Regulator of G-protein signaling 17 (RGS17) in Homo sapiens

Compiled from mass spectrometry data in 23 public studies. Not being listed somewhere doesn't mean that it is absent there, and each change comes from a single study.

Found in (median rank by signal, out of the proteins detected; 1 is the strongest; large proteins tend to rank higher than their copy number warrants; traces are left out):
- temporal cortex; no. 2300 of 5300 (1 study)
- cerebellum; no. 2000 of 3300 (2 studies, 1900 to 2100)
- telencephalic organoids; no. 3400 of 5900 (1 study)
- prefrontal cortex; no. 4100 of 8500 (1 study)
- hippocampus; no. 3300 of 4800 (1 study)
- cerebral cortex; no. 3700 of 5600 (3 studies, 2800 to 4200)
- mesenchymal stem cells; no. 4100 of 6800 (1 study)
- medulloblastoma; no. 4700 of 8200 (1 study)
- medulloblastoma tumor; no. 4800 of 8300 (1 study)
- DAOY cells; no. 4800 of 7000 (1 study)
- SU.86.86 cells; no. 5300 of 7900 (1 study)
- PC-3 cells; no. 5700 of 9000 (1 study)
- iPSC-derived dopaminergic neurons; no. 5600 of 8800 (1 study)

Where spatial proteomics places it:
- plasma membrane; iNeurons, A549 cells

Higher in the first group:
- ITM2B knockdown vs control — migrasomes purified from human 786-O renal carcinoma cells — 1.6× (n=3)
- day 60 vs day 40 — intact dorsal forebrain-enriched telencephalic organoids grown from human H9 embryonic stem cells — 1.3× (n=3)
- day 90 vs day 60 — intact dorsal forebrain-enriched telencephalic organoids grown from human H9 embryonic stem cells — 1.5× (n=3)

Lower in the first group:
- miR-34a vs negative control siRNA — human HEK293T cells — 1.3× (n=5)
- abasic-modified miR-34a vs negative control siRNA — human HEK293T cells — 1.4× (n=5)
- differentiation day 2 (48 h) vs proliferating myoblasts (day -1) — immortalized human KM155C25 skeletal muscle satellite cells — 1.5× (n=3)
- differentiation day 3 (72 h) vs proliferating myoblasts (day -1) — immortalized human KM155C25 skeletal muscle satellite cells — 1.6× (n=3)
- differentiation day 4 (96 h) vs proliferating myoblasts (day -1) — immortalized human KM155C25 skeletal muscle satellite cells — 1.5× (n=3)

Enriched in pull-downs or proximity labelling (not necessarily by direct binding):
- alk-16 labelling vs DMSO, both hydroxylamine eluted — click chemistry streptavidin pull-downs (hydroxylamine eluted) from human HEK293T cells — quantified only in alk-16 (n=3)

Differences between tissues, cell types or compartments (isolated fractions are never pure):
- density fraction 7 (mitochondria-enriched EVs) vs fraction 4 (endo-lysosomal-enriched EVs) — extracellular vesicles isolated by density gradient from postmortem brain tissue of individuals with Alzheimer's disease — 2.3× lower (n=8)
- extracellular vesicles vs whole cell lysate — Homo sapiens trophectoderm stem cells — quantified only in EVs (n=6)